**Plasmodium falciparum PF3D7_1362400 (Calpain)**

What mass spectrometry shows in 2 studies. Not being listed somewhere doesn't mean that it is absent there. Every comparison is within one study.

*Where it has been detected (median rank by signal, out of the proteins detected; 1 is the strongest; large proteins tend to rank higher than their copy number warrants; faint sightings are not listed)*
  cultured cells — rank 2600 of 4200 (1 study)
  gametocytes — rank 2800 of 4300 (1 study)
  asexual blood stage (Plasmodium falciparum with Homo sapiens) — rank 4000 of 5900 (1 study)